Title: Fiber protein Fb15 (LOC100816387) in Glycine max [I1L1D9]

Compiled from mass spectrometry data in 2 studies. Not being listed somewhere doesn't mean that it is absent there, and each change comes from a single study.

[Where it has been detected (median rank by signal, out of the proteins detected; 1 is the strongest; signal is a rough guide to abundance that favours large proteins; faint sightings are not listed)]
leaf  no. 2100 of 7200 (1 study)
root  no. 2000 of 5500 (1 study)

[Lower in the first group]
roots including hypocotyl of 4-day-old soybean seedlings, flooding-tolerant mutant line | flooding (2 days) vs non-flooded, in mutant line | 2.2-fold (n=3)